PEX4 – Ubiquitin-conjugating enzyme E2-21 kDa in Saccharomyces cerevisiae

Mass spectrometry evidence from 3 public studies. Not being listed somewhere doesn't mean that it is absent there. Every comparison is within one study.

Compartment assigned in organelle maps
  peroxisome  yeast cells

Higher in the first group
  ups1Δ vs wild type [Saccharomyces cerevisiae cells grown in synthetic complete glucose medium]: 1.7-fold (n=4)

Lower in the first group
  37 °C vs 23 °C in wild type [mitochondria isolated from Saccharomyces cerevisiae YPH499 cells]: 1.5-fold (n=4)